U2SURP – U2 snRNP associated SURP domain containing, Bos taurus

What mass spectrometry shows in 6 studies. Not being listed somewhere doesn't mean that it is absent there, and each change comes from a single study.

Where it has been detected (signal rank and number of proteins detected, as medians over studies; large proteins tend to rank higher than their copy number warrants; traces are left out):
blastocyst — no. 1200 of 2300 (1 study)
peripheral blood lymphocytes — no. 1100 of 1900 (1 study)
anterior pituitary — no. 1800 of 3800 (1 study)
testis — no. 2200 of 4400 (1 study)
myoblasts — no. 2600 of 4800 (1 study)
MDBK cells — no. 2200 of 3100 (1 study)
MDBK cells (Bos taurus with Caprine alphaherpesvirus 1) — no. 2200 of 3100 (1 study)

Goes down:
conventional differentiation medium vs undifferentiated myoblasts in myoblast medium — primary bovine myoblast lines derived from skeletal muscle and expanded in culture — 1.5× (n=2)